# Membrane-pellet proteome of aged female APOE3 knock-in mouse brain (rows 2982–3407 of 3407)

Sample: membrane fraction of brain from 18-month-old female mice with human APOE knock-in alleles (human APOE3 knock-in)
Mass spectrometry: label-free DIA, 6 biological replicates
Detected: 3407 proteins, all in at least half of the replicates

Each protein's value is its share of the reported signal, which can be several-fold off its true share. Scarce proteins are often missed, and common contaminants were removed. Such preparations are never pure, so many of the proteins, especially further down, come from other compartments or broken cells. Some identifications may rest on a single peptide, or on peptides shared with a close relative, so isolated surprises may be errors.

Gnpat – Dihydroxyacetone phosphate acyltransferase [13 ppm]
Mfge8 – Lactadherin [13 ppm]
Rasgrp2 – RAS guanyl-releasing protein 2 [13 ppm]
Acyp2 – Acylphosphatase-2 [13 ppm]
Zbtb18 – Zinc finger and BTB domain-containing protein 18 [12 ppm]
Efnb1 – Ephrin-B1 [12 ppm]
Aimp1 – Aminoacyl tRNA synthase complex-interacting multifunctional protein 1 [12 ppm]
Mrpl55 – Large ribosomal subunit protein mL55 [12 ppm]
Lama4 – Laminin subunit alpha-4 [12 ppm]
Timm17b – Mitochondrial import inner membrane translocase subunit Tim17-B [12 ppm]
Smdt1 – Essential MCU regulator, mitochondrial [12 ppm]
Gnb3 – Guanine nucleotide-binding protein G(I)/G(S)/G(T) subunit beta-3 [12 ppm]
Emc4 – ER membrane protein complex subunit 4 [12 ppm]
Gtf3c4 – General transcription factor 3C polypeptide 4 [12 ppm]
Ankh – Mineralization regulator ANKH [12 ppm]
Crocc – Rootletin [12 ppm]
Begain – Brain-enriched guanylate kinase-associated protein [12 ppm]
Aco1 – Cytoplasmic aconitate hydratase [12 ppm]
Guf1 – Translation factor Guf1, mitochondrial [12 ppm]
Mrpl16 – Large ribosomal subunit protein uL16m [12 ppm]
Ugt8 – 2-hydroxyacylsphingosine 1-beta-galactosyltransferase [12 ppm]
Olfm2 – Noelin-2 [12 ppm]
Bgn – Biglycan [12 ppm]
Camsap2 – Calmodulin-regulated spectrin-associated protein 2 [12 ppm]
Trappc10 – Trafficking protein particle complex subunit 10 [12 ppm]
Gjb1 – Gap junction beta-1 protein [12 ppm]
Kif3a – Kinesin-like protein KIF3A [12 ppm]
Tubgcp3 – Gamma-tubulin complex component 3 [12 ppm]
Cstf3 – Cleavage stimulation factor subunit 3 [12 ppm]
Strip1 – Striatin-interacting protein 1 [12 ppm]
Spata2l – Spermatogenesis-associated protein 2-like protein [12 ppm]
Zyx – Zyxin [12 ppm]
Rbfox3 – RNA binding protein fox-1 homolog 3 [12 ppm]
Gabarapl1 – Gamma-aminobutyric acid receptor-associated protein-like 1 [12 ppm]
Cep152 – Centrosomal protein of 152 kDa [12 ppm]
Drg1 – Developmentally-regulated GTP-binding protein 1 [12 ppm]
Rpl3l – Large ribosomal subunit protein uL3-like [12 ppm]
Myl6b – Myosin light chain 6B [12 ppm]
Rsl1d1 – Ribosomal L1 domain-containing protein 1 [12 ppm]
Nyap1 – Neuronal tyrosine-phosphorylated phosphoinositide-3-kinase adapter 1 [12 ppm]
Extl2 – Exostosin-like 2 [12 ppm]
Mtpap – Poly(A) RNA polymerase, mitochondrial [12 ppm]
Washc5 – WASH complex subunit 5 [12 ppm]
Dkc1 – H/ACA ribonucleoprotein complex subunit DKC1 [12 ppm]
Acadsb – Short/branched chain specific acyl-CoA dehydrogenase, mitochondrial [12 ppm]
Plppr3 – Phospholipid phosphatase-related protein type 3 [12 ppm]
Jcad – Junctional cadherin 5-associated protein [12 ppm]
Tubgcp2 – Gamma-tubulin complex component 2 [11 ppm]
Olfm3 – Noelin-3 [11 ppm]
Sf3b5 – Splicing factor 3B subunit 5 [11 ppm]
Cfap36 – Cilia- and flagella-associated protein 36 [11 ppm]
Psmd6 – 26S proteasome non-ATPase regulatory subunit 6 [11 ppm]
Adgrb3 – Adhesion G protein-coupled receptor B3 [11 ppm]
Fam210a – Protein FAM210A [11 ppm]
Hecw1 – E3 ubiquitin-protein ligase HECW1 [11 ppm]
Denr – Density-regulated protein [11 ppm]
Trappc14 – Trafficking protein particle complex subunit 14 [11 ppm]
Tnc – Tenascin [11 ppm]
Hexa – Beta-hexosaminidase subunit alpha [11 ppm]
Kyat3 – Kynurenine--oxoglutarate transaminase 3 [11 ppm]
Trappc2l – Trafficking protein particle complex subunit 2-like protein [11 ppm]
Mif – Macrophage migration inhibitory factor [11 ppm]
Clcn6 – H(+)/Cl(-) exchange transporter 6 [11 ppm]
Nlrx1 – NLR family member X1 [11 ppm]
Scfd2 – Sec1 family domain-containing protein 2 [11 ppm]
Supt16h – FACT complex subunit SPT16 [11 ppm]
Tsnax – Translin-associated protein X [11 ppm]
Tmem175 – Endosomal/lysosomal proton channel TMEM175 [11 ppm]
Lrrn3 – Leucine-rich repeat neuronal protein 3 [11 ppm]
Ubxn4 – UBX domain-containing protein 4 [11 ppm]
Zfyve1 – Zinc finger FYVE domain-containing protein 1 [11 ppm]
Serpinb6 – Serpin B6 [11 ppm]
Fmo1 – Flavin-containing monooxygenase 1 [11 ppm]
S100a10 – Protein S100-A10 [11 ppm]
Eif5b – Eukaryotic translation initiation factor 5B [11 ppm]
Inpp1 – Inositol polyphosphate 1-phosphatase [11 ppm]
Susd2 – Sushi domain-containing protein 2 [11 ppm]
Epm2aip1 – EPM2A-interacting protein 1 [11 ppm]
Cracd – Capping protein-inhibiting regulator of actin dynamics [11 ppm]
Hspa12b – Heat shock 70 kDa protein 12B [11 ppm]
Sco1 – Protein SCO1 homolog, mitochondrial [11 ppm]
Angel2 – Protein angel homolog 2 [11 ppm]
Ptgis – Prostacyclin synthase [11 ppm]
Timm10 – Mitochondrial import inner membrane translocase subunit Tim10 [11 ppm]
Ubqln4 – Ubiquilin-4 [10 ppm]
Tenm4 – Teneurin-4 [10 ppm]
Hsd11b1 – 11-beta-hydroxysteroid dehydrogenase 1 [10 ppm]
Atxn2 – Ataxin-2 [10 ppm]
Fmod – Fibromodulin [10 ppm]
Adcy3 – Adenylate cyclase type 3 [10 ppm]
Pxmp2 – Peroxisomal membrane protein 2 [10 ppm]
Arfip2 – Arfaptin-2 [10 ppm]
Lrrtm2 – Leucine-rich repeat transmembrane neuronal protein 2 [10 ppm]
Slc29a1 – Equilibrative nucleoside transporter 1 [10 ppm]
Arfgap3 – ADP-ribosylation factor GTPase-activating protein 3 [10 ppm]
Pgbd5 – PiggyBac transposable element-derived protein 5 [10 ppm]
Mrpl37 – Large ribosomal subunit protein mL37 [10 ppm]
Stk25 – Serine/threonine-protein kinase 25 [10 ppm]
Ppil1 – Peptidyl-prolyl cis-trans isomerase-like 1 [10 ppm]
S100a5 – Protein S100-A5 [10 ppm]
Kndc1 – Kinase non-catalytic C-lobe domain-containing protein 1 [10 ppm]
Niban2 – Protein Niban 2 [10 ppm]
Acaca – Acetyl-CoA carboxylase 1 [10 ppm]
Cc2d1a – Coiled-coil and C2 domain-containing protein 1A [10 ppm]
Cetn2 – Centrin-2 [10 ppm]
Sh2d3c – SH2 domain-containing protein 3C [10 ppm]
Slc25a35 – Solute carrier family 25 member 35 [9.9 ppm]
Cdh11 – Cadherin-11 [9.9 ppm]
Osbpl10 – Oxysterol-binding protein-related protein 10 [9.8 ppm]
Cdh4 – Cadherin-4 [9.8 ppm]
Srp54 – Signal recognition particle subunit SRP54 [9.8 ppm]
Adh5 – Alcohol dehydrogenase class-3 [9.8 ppm]
Mrpl22 – Large ribosomal subunit protein uL22m [9.8 ppm]
Hax1 – HCLS1-associated protein X-1 [9.7 ppm]
Kpna6 – Importin subunit alpha-7 [9.7 ppm]
Prss42 – Serine protease 42 [9.6 ppm]
Rab30 – Ras-related protein Rab-30 [9.6 ppm]
Luc7l2 – Putative RNA-binding protein Luc7-like 2 [9.5 ppm]
Tmsb4x – Thymosin beta-4 [9.5 ppm]
Slc6a3 – Sodium-dependent dopamine transporter [9.5 ppm]
Lsm7 – U6 snRNA-associated Sm-like protein LSm7 [9.5 ppm]
Timm9 – Mitochondrial import inner membrane translocase subunit Tim9 [9.5 ppm]
Tstd3 – Thiosulfate sulfurtransferase/rhodanese-like domain-containing protein 3 [9.4 ppm]
Rims4 – Regulating synaptic membrane exocytosis protein 4 [9.4 ppm]
Kifap3 – Kinesin-associated protein 3 [9.3 ppm]
Il1rap – Interleukin-1 receptor accessory protein [9.3 ppm]
Elp1 – Elongator complex protein 1 [9.3 ppm]
Abcb4 – Phosphatidylcholine translocator ABCB4 [9.2 ppm]
Gstm7 – Glutathione S-transferase Mu 7 [9.2 ppm]
Tmem266 – Transmembrane protein 266 [9.2 ppm]
Cnnm3 – Metal transporter CNNM3 [9.2 ppm]
Eefsec – Selenocysteine-specific elongation factor [9.2 ppm]
Fmr1 – Fragile X messenger ribonucleoprotein 1 [9.2 ppm]
Phkb – Phosphorylase b kinase regulatory subunit beta [9.2 ppm]
Mvp – Major vault protein [9.2 ppm]
Slc8a3 – Sodium/calcium exchanger 3 [9.2 ppm]
Rsu1 – Ras suppressor protein 1 [9.1 ppm]
Ubtf – Nucleolar transcription factor 1 [9 ppm]
Adissp – Adipose-secreted signaling protein [9 ppm]
Plekha6 – Pleckstrin homology domain-containing family A member 6 [9 ppm]
Mrps11 – Small ribosomal subunit protein uS11m [9 ppm]
Nploc4 – Nuclear protein localization protein 4 homolog [9 ppm]
Tm9sf2 – Transmembrane 9 superfamily member 2 [9 ppm]
Dido1 – Death-inducer obliterator 1 [8.9 ppm]
Fnta – Protein farnesyltransferase/geranylgeranyltransferase type-1 subunit alpha [8.9 ppm]
Rpl35 – Large ribosomal subunit protein uL29 [8.9 ppm]
Parl – Presenilin-associated rhomboid-like protein, mitochondrial [8.9 ppm]
Dnajb14 – DnaJ homolog subfamily B member 14 [8.9 ppm]
Plscr3 – Phospholipid scramblase 3 [8.9 ppm]
Ddrgk1 – DDRGK domain-containing protein 1 [8.9 ppm]
Chmp7 – Charged multivesicular body protein 7 [8.8 ppm]
Prune2 – Protein prune homolog 2 [8.8 ppm]
Scn3a – Sodium channel protein type 3 subunit alpha [8.8 ppm]
Chchd1 – Small ribosomal subunit protein mS37 [8.7 ppm]
Lpp – Lipoma-preferred partner homolog [8.7 ppm]
Itga6 – Integrin alpha-6 [8.6 ppm]
Ybx3 – Y-box-binding protein 3 [8.6 ppm]
Isoc1 – Isochorismatase domain-containing protein 1 [8.6 ppm]
Znf638 – Zinc finger protein 638 [8.6 ppm]
Pld1 – Phospholipase D1 [8.5 ppm]
Pmm1 – Phosphomannomutase 1 [8.5 ppm]
Cdk14 – Cyclin-dependent kinase 14 [8.5 ppm]
Lmbrd1 – Lysosomal cobalamin transport escort protein LMBD1 [8.5 ppm]
Mesd – LRP chaperone MESD [8.5 ppm]
Aaas – Aladin [8.5 ppm]
Grik3 – Glutamate receptor ionotropic, kainate 3 [8.5 ppm]
Ppp1r11 – E3 ubiquitin-protein ligase PPP1R11 [8.5 ppm]
Syt17 – Synaptotagmin-17 [8.5 ppm]
Lrp1b – Low-density lipoprotein receptor-related protein 1B [8.4 ppm]
Col6a2 – Collagen alpha-2(VI) chain [8.4 ppm]
Slc6a2 – Sodium-dependent noradrenaline transporter [8.4 ppm]
Ap3s1 – AP-3 complex subunit sigma-1 [8.4 ppm]
Jph3 – Junctophilin-3 [8.4 ppm]
Kpna3 – Importin subunit alpha-4 [8.4 ppm]
Vps37c – Vacuolar protein sorting-associated protein 37C [8.3 ppm]
Mtus2 – Microtubule-associated tumor suppressor candidate 2 homolog [8.3 ppm]
Plaa – Phospholipase A-2-activating protein [8.3 ppm]
Evi2a – Protein EVI2A [8.3 ppm]
Stmn3 – Stathmin-3 [8.2 ppm]
Scyl1 – N-terminal kinase-like protein [8.2 ppm]
Lrrc4c – Leucine-rich repeat-containing protein 4C [8.2 ppm]
Rdh13 – Retinol dehydrogenase 13 [8.1 ppm]
Eif6 – Eukaryotic translation initiation factor 6 [8.1 ppm]
Clip3 – CAP-Gly domain-containing linker protein 3 [8.1 ppm]
Bcas2 – Pre-mRNA-splicing factor SPF27 [8.1 ppm]
Lmbrd2 – G-protein coupled receptor-associated protein LMBRD2 [8.1 ppm]
Cnpy3 – Protein canopy homolog 3 [8 ppm]
Galc – Galactocerebrosidase [8 ppm]
Tmem94 – Transmembrane protein 94 [8 ppm]
Tmem177 – Transmembrane protein 177 [8 ppm]
Itpa – Inosine triphosphate pyrophosphatase [7.9 ppm]
Lrtm2 – Leucine-rich repeat and transmembrane domain-containing protein 2 [7.9 ppm]
Sun2 – SUN domain-containing protein 2 [7.8 ppm]
Mrpl28 – Large ribosomal subunit protein bL28m [7.8 ppm]
Slc25a32 – Solute carrier family 25 member 32 [7.7 ppm]
Cldn10 – Claudin-10 [7.7 ppm]
Slc9a6 – Sodium/hydrogen exchanger 6 [7.7 ppm]
Mrpl23 – Large ribosomal subunit protein uL23m [7.6 ppm]
Jagn1 – Protein jagunal homolog 1 [7.6 ppm]
Klc4 – Kinesin light chain 4 [7.6 ppm]
Aars2 – Alanine--tRNA ligase, mitochondrial [7.6 ppm]
Zc3h14 – Zinc finger CCCH domain-containing protein 14 [7.6 ppm]
Slc22a23 – Solute carrier family 22 member 23 [7.5 ppm]
Arhgef10 – Rho guanine nucleotide exchange factor 10 [7.5 ppm]
Sun1 – SUN domain-containing protein 1 [7.4 ppm]
Mdga2 – MAM domain-containing glycosylphosphatidylinositol anchor protein 2 [7.4 ppm]
Ikbkb – Inhibitor of nuclear factor kappa-B kinase subunit beta [7.4 ppm]
Dgat1 – Diacylglycerol O-acyltransferase 1 [7.3 ppm]
Mvb12b – Multivesicular body subunit 12B [7.3 ppm]
Fnbp1l – Formin-binding protein 1-like [7.3 ppm]
Synpo2 – Synaptopodin-2 [7.2 ppm]
Cr1l – Complement component receptor 1-like protein [7.2 ppm]
Kif3c – Kinesin-like protein KIF3C [7.2 ppm]
Srp14 – Signal recognition particle 14 kDa protein [7.1 ppm]
Fkbp15 – FK506-binding protein 15 [7.1 ppm]
Ctif – CBP80/20-dependent translation initiation factor [7.1 ppm]
Babam1 – BRISC and BRCA1-A complex member 1 [7.1 ppm]
Fads1 – Acyl-CoA (8-3)-desaturase [7.1 ppm]
Jakmip3 – Janus kinase and microtubule-interacting protein 3 [7.1 ppm]
Dnajc8 – DnaJ homolog subfamily C member 8 [6.9 ppm]
Celf1 – CUGBP Elav-like family member 1 [6.9 ppm]
Nup85 – Nuclear pore complex protein Nup85 [6.9 ppm]
Gabra4 – Gamma-aminobutyric acid receptor subunit alpha-4 [6.9 ppm]
Phf20l1 – PHD finger protein 20-like protein 1 [6.9 ppm]
Cul1 – Cullin-1 [6.8 ppm]
Slc35f3 – Solute carrier family 35 member F3 [6.8 ppm]
Spns1 – Protein spinster homolog 1 [6.8 ppm]
Fibp – Acidic fibroblast growth factor intracellular-binding protein [6.7 ppm]
Cacybp – Calcyclin-binding protein [6.7 ppm]
Kcnj16 – Inward rectifier potassium channel 16 [6.6 ppm]
Serpine2 – Glia-derived nexin [6.6 ppm]
Dolk – Dolichol kinase [6.6 ppm]
P2rx7 – P2X purinoceptor 7 [6.6 ppm]
Metap2 – Methionine aminopeptidase 2 [6.6 ppm]
Nmt2 – Glycylpeptide N-tetradecanoyltransferase 2 [6.6 ppm]
Ninj1 – Ninjurin-1 [6.5 ppm]
Rps5 – Small ribosomal subunit protein uS7 [6.5 ppm]
Pnpla6 – Patatin-like phospholipase domain-containing protein 6 [6.5 ppm]
Tktl1 – Transketolase-like protein 1 [6.4 ppm]
Ankib1 – Ankyrin repeat and IBR domain-containing protein 1 [6.3 ppm]
Slc33a1 – Acetyl-coenzyme A transporter 1 [6.3 ppm]
Vma22 – Vacuolar ATPase assembly protein VMA22 [6.3 ppm]
Ubl3 – Ubiquitin-like protein 3 [6.3 ppm]
Lrfn4 – Leucine-rich repeat and fibronectin type-III domain-containing protein 4 [6.3 ppm]
Rragc – Ras-related GTP-binding protein C [6.3 ppm]
Acox3 – Peroxisomal acyl-coenzyme A oxidase 3 [6.1 ppm]
Mms19 – MMS19 nucleotide excision repair protein homolog [6.1 ppm]
Mtif2 – Translation initiation factor IF-2, mitochondrial [6.1 ppm]
Klhl22 – Kelch-like protein 22 [6.1 ppm]
Dhx30 – ATP-dependent RNA helicase DHX30 [6.1 ppm]
Mdp1 – Magnesium-dependent phosphatase 1 [6 ppm]
Anp32b – Acidic leucine-rich nuclear phosphoprotein 32 family member B [6 ppm]
Tmem222 – Transmembrane protein 222 [5.9 ppm]
Crtc1 – CREB-regulated transcription coactivator 1 [5.9 ppm]
Cpne8 – Copine-8 [5.9 ppm]
Clstn1 – Calsyntenin-1 [5.9 ppm]
Sri – Sorcin [5.9 ppm]
Col3a1 – Collagen alpha-1(III) chain [5.8 ppm]
Ildr2 – Immunoglobulin-like domain-containing receptor 2 [5.8 ppm]
Clpb – Mitochondrial disaggregase [5.8 ppm]
Gipc1 – PDZ domain-containing protein GIPC1 [5.8 ppm]
Spred1 – Sprouty-related, EVH1 domain-containing protein 1 [5.8 ppm]
Plcxd3 – PI-PLC X domain-containing protein 3 [5.8 ppm]
Lrfn5 – Leucine-rich repeat and fibronectin type-III domain-containing protein 5 [5.8 ppm]
Higd1a – HIG1 domain family member 1A, mitochondrial [5.8 ppm]
Cntn3 – Contactin-3 [5.7 ppm]
Camk2n1 – Calcium/calmodulin-dependent protein kinase II inhibitor 1 [5.7 ppm]
Fn3krp – Ketosamine-3-kinase [5.7 ppm]
Pbrm1 – Protein polybromo-1 [5.5 ppm]
Map4k4 – Mitogen-activated protein kinase kinase kinase kinase 4 [5.5 ppm]
Dmac1 – Distal membrane-arm assembly complex protein 1 [5.5 ppm]
Lcp1 – Plastin-2 [5.5 ppm]
Timm10b – Mitochondrial import inner membrane translocase subunit Tim10 B [5.4 ppm]
Ptges3 – Prostaglandin E synthase 3 [5.3 ppm]
Eif3h – Eukaryotic translation initiation factor 3 subunit H [5.3 ppm]
Man1b1 – Endoplasmic reticulum mannosyl-oligosaccharide 1,2-alpha-mannosidase [5.3 ppm]
Rpl22l1 – Ribosomal protein eL22-like 1 [5.3 ppm]
Bzw1 – eIF5-mimic protein 2 [5.3 ppm]
Spry2 – Protein sprouty homolog 2 [5.2 ppm]
Fam234b – Protein FAM234B [5.2 ppm]
Camk1 – Calcium/calmodulin-dependent protein kinase type 1 [5.2 ppm]
Glcci1 – Glucocorticoid-induced transcript 1 protein [5.2 ppm]
Pigt – GPI-anchor transamidase component PIGT [5.1 ppm]
Washc2 – WASH complex subunit 2 [5.1 ppm]
Mmab – Corrinoid adenosyltransferase MMAB [5.1 ppm]
Rars2 – Probable arginine--tRNA ligase, mitochondrial [5 ppm]
Magi3 – Membrane-associated guanylate kinase, WW and PDZ domain-containing protein 3 [5 ppm]
C2cd2 – C2 domain-containing protein 2 [5 ppm]
Kif3b – Kinesin-like protein KIF3B [5 ppm]
Map3k7 – Mitogen-activated protein kinase kinase kinase 7 [5 ppm]
Ppp1r12b – Protein phosphatase 1 regulatory subunit 12B [5 ppm]
Frs3 – Fibroblast growth factor receptor substrate 3 [4.9 ppm]
Nup160 – Nuclear pore complex protein Nup160 [4.9 ppm]
Mcrip1 – Mapk-regulated corepressor-interacting protein 1 [4.9 ppm]
Miga2 – Mitoguardin 2 [4.9 ppm]
Phip – PH-interacting protein [4.8 ppm]
Akap10 – A-kinase anchor protein 10, mitochondrial [4.8 ppm]
Arhgap17 – Rho GTPase-activating protein 17 [4.8 ppm]
Rimoc1 – RAB7A-interacting MON1-CCZ1 complex subunit 1 [4.8 ppm]
Tbr1 – T-box brain protein 1 [4.8 ppm]
Rragd – Ras-related GTP-binding protein D [4.8 ppm]
Timmdc1 – Complex I assembly factor TIMMDC1, mitochondrial [4.7 ppm]
Shroom2 – Protein Shroom2 [4.7 ppm]
Sez6l – Seizure 6-like protein [4.7 ppm]
Mrps35 – Small ribosomal subunit protein mS35 [4.7 ppm]
Slc26a6 – Solute carrier family 26 member 6 [4.7 ppm]
Bbs1 – BBSome complex member BBS1 [4.6 ppm]
Skic8 – Superkiller complex protein 8 [4.6 ppm]
Fbxw11 – F-box/WD repeat-containing protein 11 [4.5 ppm]
Clpx – ATP-dependent clpX-like chaperone, mitochondrial [4.5 ppm]
Usp24 – Ubiquitin carboxyl-terminal hydrolase 24 [4.5 ppm]
Th – Tyrosine 3-monooxygenase [4.5 ppm]
Ankfy1 – Rabankyrin-5 [4.4 ppm]
Inpp5f – Phosphatidylinositide phosphatase SAC2 [4.4 ppm]
Chrm2 – Muscarinic acetylcholine receptor M2 [4.4 ppm]
Sidt1 – SID1 transmembrane family member 1 [4.2 ppm]
Htatsf1 – 17S U2 SnRNP complex component HTATSF1 [4.1 ppm]
P01654 – Ig kappa chain V-III region PC 2880/PC 1229 [4.1 ppm]
Plpp6 – Polyisoprenoid diphosphate/phosphate phosphohydrolase PLPP6 [4.1 ppm]
Itga1 – Integrin alpha-1 [4.1 ppm]
Eif3g – Eukaryotic translation initiation factor 3 subunit G [3.9 ppm]
Gprasp1 – G-protein coupled receptor-associated sorting protein 1 [3.9 ppm]
Gtf2b – Transcription initiation factor IIB [3.9 ppm]
Psme1 – Proteasome activator complex subunit 1 [3.9 ppm]
Nprl2 – GATOR1 complex protein NPRL2 [3.8 ppm]
Naa30 – N-alpha-acetyltransferase 30 [3.8 ppm]
Ptgs1 – Prostaglandin G/H synthase 1 [3.8 ppm]
Tmem9 – Proton-transporting V-type ATPase complex assembly regulator TMEM9 [3.8 ppm]
Rilpl1 – RILP-like protein 1 [3.7 ppm]
Syap1 – Synapse-associated protein 1 [3.7 ppm]
Cdv3 – Protein CDV3 [3.7 ppm]
Tmem132e – Transmembrane protein 132E [3.7 ppm]
Vps4b – Vacuolar protein sorting-associated protein 4B [3.6 ppm]
Rnf31 – E3 ubiquitin-protein ligase RNF31 [3.6 ppm]
Ythdc2 – 3'-5' RNA helicase YTHDC2 [3.6 ppm]
Acss2 – Acetyl-coenzyme A synthetase, cytoplasmic [3.6 ppm]
S100a11 – Protein S100-A11 [3.6 ppm]
Strip2 – Striatin-interacting proteins 2 [3.6 ppm]
Cygb – Cytoglobin [3.5 ppm]
Rell2 – RELT-like protein 2 [3.5 ppm]
Chordc1 – Cysteine and histidine-rich domain-containing protein 1 [3.5 ppm]
Srsf4 – Serine/arginine-rich splicing factor 4 [3.3 ppm]
Wwc1 – Protein KIBRA [3.3 ppm]
Cln8 – Protein CLN8 [3.3 ppm]
Ints3 – Integrator complex subunit 3 [3.3 ppm]
Ppp1r2 – Protein phosphatase inhibitor 2 [3.3 ppm]
Nipa1 – Magnesium transporter NIPA1 [3.3 ppm]
Nipal4 – Magnesium transporter NIPA4 [3.2 ppm]
Vwf – von Willebrand factor [3.1 ppm]
Tiam2 – Rho guanine nucleotide exchange factor TIAM2 [3.1 ppm]
Cbx5 – Chromobox protein homolog 5 [3.1 ppm]
Hacl1 – 2-hydroxyacyl-CoA lyase 1 [3.1 ppm]
Rtp2 – Receptor-transporting protein 2 [3 ppm]
Usp30 – Ubiquitin carboxyl-terminal hydrolase 30 [3 ppm]
Cisd3 – CDGSH iron-sulfur domain-containing protein 3, mitochondrial [3 ppm]
Frmd8 – FERM domain-containing protein 8 [3 ppm]
Dis3l2 – DIS3-like exonuclease 2 [3 ppm]
Ccdc141 – Coiled-coil domain-containing protein 141 [3 ppm]
Ufc1 – Ubiquitin-fold modifier-conjugating enzyme 1 [3 ppm]
C1qtnf4 – Complement C1q tumor necrosis factor-related protein 4 [2.9 ppm]
Stat3 – Signal transducer and activator of transcription 3 [2.9 ppm]
Tns2 – Tensin-2 [2.9 ppm]
Mrgprf – Mas-related G-protein coupled receptor member F [2.9 ppm]
Tbcd – Tubulin-specific chaperone D [2.8 ppm]
Eif3m – Eukaryotic translation initiation factor 3 subunit M [2.8 ppm]
Map9 – Microtubule-associated protein 9 [2.7 ppm]
Dnajb12 – DnaJ homolog subfamily B member 12 [2.7 ppm]
Tmem63a – Mechanosensitive cation channel TMEM63A [2.7 ppm]
Ogfrl1 – Opioid growth factor receptor-like protein 1 [2.6 ppm]
Etnppl – Ethanolamine-phosphate phospho-lyase [2.6 ppm]
Frrs1l – DOMON domain-containing protein FRRS1L [2.6 ppm]
Tor1a – Torsin-1A [2.5 ppm]
Bcl7a – B-cell CLL/lymphoma 7 protein family member A [2.5 ppm]
Fam13c – Protein FAM13C [2.5 ppm]
Tbc1d9b – TBC1 domain family member 9B [2.5 ppm]
Trappc1 – Trafficking protein particle complex subunit 1 [2.5 ppm]
Rras – Ras-related protein R-Ras [2.5 ppm]
Mfap1a – Microfibrillar-associated protein 1A [2.4 ppm]
Ddx42 – ATP-dependent RNA helicase DDX42 [2.4 ppm]
Qars1 – Glutamine--tRNA ligase [2.4 ppm]
Sipa1l3 – Signal-induced proliferation-associated 1-like protein 3 [2.3 ppm]
Mcub – Calcium uniporter regulatory subunit MCUb, mitochondrial [2.3 ppm]
Smarca2 – SWI/SNF-related matrix-associated actin-dependent regulator of chromatin subfamily A member 2 [2.2 ppm]
Tspo – Translocator protein [2.1 ppm]
Pald1 – Paladin [2.1 ppm]
Slc39a7 – Zinc transporter SLC39A7 [2.1 ppm]
Brd3 – Bromodomain-containing protein 3 [2.1 ppm]
Retreg1 – Reticulophagy regulator 1 [2.1 ppm]
Wdr81 – WD repeat-containing protein 81 [2.1 ppm]
Phaf1 – Phagosome assembly factor 1 [2 ppm]
Flad1 – FAD synthase [2 ppm]
Atg2b – Autophagy-related protein 2 homolog B [2 ppm]
Zdhhc18 – Palmitoyltransferase ZDHHC18 [2 ppm]
Syt10 – Synaptotagmin-10 [1.9 ppm]
Vps8 – Vacuolar protein sorting-associated protein 8 homolog [1.8 ppm]
Tlcd3b – Ceramide synthase [1.8 ppm]
Memo1 – Protein MEMO1 [1.7 ppm]
Pbx1 – Pre-B-cell leukemia transcription factor 1 [1.7 ppm]
Myo9a – Unconventional myosin-IXa [1.7 ppm]
Bag3 – BAG family molecular chaperone regulator 3 [1.7 ppm]
Fam20b – Glycosaminoglycan xylosylkinase [1.7 ppm]
Zc3h18 – Zinc finger CCCH domain-containing protein 18 [1.6 ppm]
Plxna3 – Plexin-A3 [1.6 ppm]
Washc4 – WASH complex subunit 4 [1.6 ppm]
Slc14a1 – Urea transporter 1 [1.6 ppm]
Lmf2 – Lipase maturation factor 2 [1.5 ppm]
Rfk – Riboflavin kinase [1.4 ppm]
Lpar1 – Lysophosphatidic acid receptor 1 [1.4 ppm]
Arl6ip1 – ADP-ribosylation factor-like protein 6-interacting protein 1 [1.4 ppm]
Gspt1 – Eukaryotic peptide chain release factor GTP-binding subunit ERF3A [1.4 ppm]
Dpy30 – Protein dpy-30 homolog [1.3 ppm]
Golph3 – Golgi phosphoprotein 3 [1.3 ppm]
Ptpn4 – Tyrosine-protein phosphatase non-receptor type 4 [1.2 ppm]
Sgce – Epsilon-sarcoglycan [1.2 ppm]
Nt5c2 – Cytosolic purine 5'-nucleotidase [1.1 ppm]
Ppip5k1 – Inositol hexakisphosphate and diphosphoinositol-pentakisphosphate kinase 1 [1.1 ppm]
Marcksl1 – MARCKS-related protein [0.96 ppm]
Lrrc1 – Leucine-rich repeat-containing protein 1 [0.95 ppm]
Nup188 – Nucleoporin NUP188 [0.93 ppm]
Tmem209 – Transmembrane protein 209 [0.91 ppm]
Mon1b – Vacuolar fusion protein MON1 homolog B [0.78 ppm]
Nelfa – Negative elongation factor A [0.72 ppm]
Utp18 – U3 small nucleolar RNA-associated protein 18 homolog [0.71 ppm]
Jak1 – Tyrosine-protein kinase JAK1 [0.68 ppm]
Wnk4 – Serine/threonine-protein kinase WNK4 [0.45 ppm]
Plppr2 – Phospholipid phosphatase-related protein type 2 [0.44 ppm]